# sodB Superoxide dismutase [Fe] in Pseudomonas aeruginosa

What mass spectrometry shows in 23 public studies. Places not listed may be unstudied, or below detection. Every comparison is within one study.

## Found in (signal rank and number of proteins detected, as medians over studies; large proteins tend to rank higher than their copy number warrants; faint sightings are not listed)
pellicle biofilm [#20 of 1800 (1 study)]
cultured cells [#60 of 2300 (17 studies, middle half 11 to 110)]
intracellular in epithelial cells (Pseudomonas aeruginosa with Homo sapiens) [#100 of 4200 (1 study)]
cultured cells (Pseudomonas aeruginosa with Pseudomonas phage phiKZ) [#210 of 3000 (2 studies, 100 to 310)]
cultured cells (Pseudomonas aeruginosa with Achromobacter xylosoxidans) [#280 of 840 (1 study)]
cultured cells (Pseudomonas aeruginosa with Pseudomonas phage WCHPA-P1) [#1200 of 3400 (1 study)]

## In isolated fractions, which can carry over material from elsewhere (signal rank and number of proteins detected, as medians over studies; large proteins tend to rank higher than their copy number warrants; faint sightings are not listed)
cultured cells, soluble fraction [#38 of 2200 (1 study)]
cultured cells, membranes [#130 of 3600 (1 study)]
cultured cells, culture medium [#84 of 470 (2 studies, 51 to 120)]
cultured cells, extracellular vesicles [#200 of 1800 (1 study)]

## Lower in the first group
carbenicillin (4 h) vs untreated 4 h control [Pseudomonas aeruginosa clinical isolate LESB58 grown in cation-adjusted Mueller-Hinton broth]: 1.9-fold (n=4)